## Oryza sativa Os02g0320300, Chalcone-flavonone isomerase family protein

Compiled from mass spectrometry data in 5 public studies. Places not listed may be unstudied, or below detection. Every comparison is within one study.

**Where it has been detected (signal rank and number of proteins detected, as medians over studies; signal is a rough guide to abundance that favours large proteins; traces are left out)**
- shoot (Oryza sativa with Rhizoctonia solani) | no. 2700 of 4300 (1 study)
- shoot | no. 2900 of 4300 (1 study)
- seedling | no. 2900 of 4200 (1 study)
- leaf | no. 4500 of 7500 (3 studies, 4200 to 5200)